== Mycolicibacterium smegmatis hemL (Glutamate-1-semialdehyde 2,1-aminomutase) [A0QR33] ==

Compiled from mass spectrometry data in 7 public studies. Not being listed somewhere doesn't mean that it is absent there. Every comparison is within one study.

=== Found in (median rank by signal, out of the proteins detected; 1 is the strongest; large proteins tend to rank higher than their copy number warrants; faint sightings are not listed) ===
- cultured cells; no. 270 of 3200 (6 studies, 220 to 490)

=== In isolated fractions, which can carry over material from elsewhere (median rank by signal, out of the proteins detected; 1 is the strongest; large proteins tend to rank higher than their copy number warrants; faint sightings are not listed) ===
- cultured cells, soluble fraction; no. 260 of 1600 (1 study)
- cultured cells, ribosomes; no. 620 of 3100 (1 study)